Proteins preserved in an archaeological chicken eggshell fragment from Central Asia

An eggshell fragment recovered by wet-sieving occupation sediments at Afrasiab (Samarkand, Uzbekistan) was analysed by palaeoproteomics. Its peptides were sequenced by LC-MS/MS to confirm it as chicken and not a locally present wild galliform. Proteins in ancient shell survive mainly because they are trapped in the calcite, and they are often degraded and chemically modified. The search database held many bird proteomes, so some matches are assigned to related galliforms such as pheasant or bamboo partridge where sequences are shared.

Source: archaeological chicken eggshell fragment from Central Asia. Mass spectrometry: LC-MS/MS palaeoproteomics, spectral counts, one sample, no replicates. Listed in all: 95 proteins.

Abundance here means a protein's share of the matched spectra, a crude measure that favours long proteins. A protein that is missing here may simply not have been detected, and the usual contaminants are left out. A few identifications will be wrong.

id	protein	organism	share (%)
F1NSM7	Ovocleidin-116	Gallus gallus	34
Q9YGP0	Clusterin	Gallus gallus	10
AUD54688.1			7.2
EDIL3	EGF like repeats and discoidin domains 3	Gallus gallus	6
Q9PRS8	Ovocleidin-17	Gallus gallus	5.5
P02789	Ovotransferrin	Gallus gallus	5.2
A0A3Q2TW07			2.2
A0A1D5PZS5			1.9
Q53HW8	Ovocalyxin-36 (Uncharacterized protein)	Gallus gallus	1.9
Q90YI1	Ovocalyxin-32	Gallus gallus	1.6
QSOX1	Sulfhydryl oxidase 1	Gallus gallus	1.2
CIB84_008473	Uncharacterized protein	Bambusicola thoracicus	1
GKN2	Gastrokine-2	Gallus gallus	0.99
AAES_53646	Ovalbumin-related protein Y-like protein	Amazona aestiva	0.94
P01005	Ovomucoid	Gallus gallus	0.87
NUCB2	Nucleobindin 2	Phasianus colchicus	0.82
SPP1	Osteopontin	Gallus gallus	0.79
HPX	Hemopexin	Coturnix japonica	0.79
Clu	Clusterin	Illadopsis cleaveri	0.77
CIB84_005978	Lactadherin	Bambusicola thoracicus	0.69
P01038	Cystatin	Gallus gallus	0.57
AUD54494.1			0.52
CIB84_005214	Sema domain-containing protein	Bambusicola thoracicus	0.52
F1NAR5			0.5
A0A669P9R4	hyaluronoglucosaminidase	Phasianus colchicus	0.47
A0A1D5PAE3			0.45
oval-Y	Ovalbumin-related Y	Gallus gallus	0.42
LYZ	Lysozyme C	Gallus gallus	0.42
A0A140T8F5			0.35
GLG1	Golgi apparatus protein 1	Gallus gallus	0.35
NPNT	Nephronectin	Coturnix japonica	0.32
A0A8C2T1E5	Peptidase S1 domain-containing protein	Coturnix japonica	0.3
GPC4	Glypican 4	Phasianus colchicus	0.3
EXFABP	Extracellular fatty acid-binding protein	Gallus gallus	0.3
CIB84_007469	Chordin	Bambusicola thoracicus	0.3
XP_021247725.1			0.25
AUD54771.1			0.22
CIB84_006078	Myocilin	Bambusicola thoracicus	0.22
DKK3	Dickkopf-related protein 3	Gallus gallus	0.22
ABI3BP	ABI family member 3 binding protein	Aquila chrysaetos	0.2
AUD54506.1			0.2
PLOD1	Procollagen-lysine,2-oxoglutarate 5-dioxygenase 1	Gallus gallus	0.2
CDH1	Cadherin-1	Gallus gallus	0.2
CIB84_015497	Hemopexin	Bambusicola thoracicus	0.17
CIB84_001997	Dystroglycan 1	Bambusicola thoracicus	0.17
GAL10	Gallinacin-10	Gallus gallus	0.17
CA4	Carbonic anhydrase 4	Coturnix japonica	0.17
CIB84_005930	Bactericidal permeability-increasing protein	Bambusicola thoracicus	0.17
PTN	Pleiotrophin	Gallus gallus	0.15
BPIFC	Bactericidal permeability-increasing protein	Coturnix japonica	0.15
MUC5B	Mucin-5B	Gallus gallus	0.15
CIB84_005977	Hyaluronan and proteoglycan link protein 3	Bambusicola thoracicus	0.15
A0A1D5PF62			0.15
CIB84_008716	C1q domain-containing protein	Bambusicola thoracicus	0.15
ALB	Albumin	Gallus gallus	0.15
CIB84_013724	Transmembrane protein 132A	Bambusicola thoracicus	0.15
PSCA	Prostate stem cell antigen	Phasianus colchicus	0.12
OXB65978.1			0.12
AUD54512.1			0.12
A0A669Q3H4	Interleukin-1 receptor accessory protein	Phasianus colchicus	0.12
PTPRF	Receptor-type tyrosine-protein phosphatase F	Gallus gallus	0.12
P20740	Ovostatin	Gallus gallus	0.12
HPX	Hemopexin	Phasianus colchicus	0.12
SERPINI1	Neuroserpin	Gallus gallus	0.12
DNAJC3	DnaJ homolog subfamily C member 3	Gallus gallus	0.12
A0A669PE36	Ig-like domain-containing protein	Phasianus colchicus	0.12
A0A1D5NXP2			0.099
N306_10474	Pigment epithelium-derived factor	Opisthocomus hoazin	0.099
A0A669Q124	Collagen type II alpha 1 chain	Phasianus colchicus	0.099
F1P1Y2			0.099
E1BQC2			0.099
A0A3Q2UAJ4			0.099
SDF4	45 kDa calcium-binding protein	Gallus gallus	0.099
PPIB	Peptidyl-prolyl cis-trans isomerase B	Gallus gallus	0.099
CTSB	Cathepsin B	Gallus gallus	0.099
A0A1D5PNT8			0.099
A0A1L1S0S2			0.099
CIB84_003885	Nonsense-mediated mRNA decay factor	Bambusicola thoracicus	0.099
A0A3Q2U7M3			0.099
Clu	Clusterin	Bucorvus abyssinicus	0.074
Clu	Clusterin	Turnix velox	0.074
LAMA5	Laminin subunit alpha 5	Phasianus colchicus	0.074
LYZ	Lysozyme C	Aix sponsa	0.074
phnW	2-aminoethylphosphonate--pyruvate transaminase	Hahella chejuensis	0.074
P20763	Ig lambda chain C region	Gallus gallus	0.074
penk-b	Proenkephalin-A-B	Xenopus laevis	0.074
CIB84_004767	Renin receptor	Bambusicola thoracicus	0.074
A0A1L1RJ69			0.074
PLOD2	procollagen-lysine 5-dioxygenase	Aquila chrysaetos	0.074
CIB84_005283	Out at first protein homolog	Bambusicola thoracicus	0.074
P85000	Trypsin inhibitor ClTI-1	Gallus gallus	0.074
UBB	Polyubiquitin-B	Gallus gallus	0.074
VTG2	Vitellogenin-2	Gallus gallus	0.074
GSN	Gelsolin	Gallus gallus	0.074
Anapl_04097	Mucin-5AC	Anas platyrhynchos	0.074

The most frequently matched proteins include the classic shell-matrix components ovocleidin-116, clusterin, ovocleidin-17 and ovotransferrin, with ovocalyxin-36 and -32 further down; these are built into the calcified shell as it forms. Egg-white proteins such as ovomucoid, lysozyme C and ovalbumin-related protein Y are also detected at lower levels. Many entries carry only an accession and no descriptive name, and assignment to other galliform species mostly reflects sequences that are identical across related birds. Values are each protein's share of the matched spectra from one sample, not absolute amounts.